**trxA2 – Thioredoxin in Nitrososphaera viennensis**

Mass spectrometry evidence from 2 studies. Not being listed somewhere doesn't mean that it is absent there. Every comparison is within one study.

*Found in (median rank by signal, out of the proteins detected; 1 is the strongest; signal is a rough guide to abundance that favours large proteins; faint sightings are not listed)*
cultured cells [no. 430 of 1100 (2 studies, 260 to 600)]

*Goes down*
0.1 mM vs 2 mM inorganic carbon, with catalase — Nitrososphaera viennensis strain EN76 cultures — 2.5x (n=9)
0 mM vs 0.25 mM inorganic carbon, with pyruvate — Nitrososphaera viennensis strain EN76 cultures — 2.3x (n=5)